## nrdR Transcriptional repressor NrdR, Proteus mirabilis

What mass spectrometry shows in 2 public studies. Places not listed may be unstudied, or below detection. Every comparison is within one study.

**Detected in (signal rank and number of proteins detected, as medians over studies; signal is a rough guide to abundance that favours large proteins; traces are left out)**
biofilm (Proteus mirabilis with Escherichia coli with Enterococcus faecalis) — #1600 of 5700 (1 study)
biofilm (Proteus mirabilis with Enterococcus faecalis) — #1500 of 5000 (1 study)
biofilm (Proteus mirabilis with Escherichia coli) — #1500 of 5300 (1 study)
cultured cells — #970 of 1700 (1 study)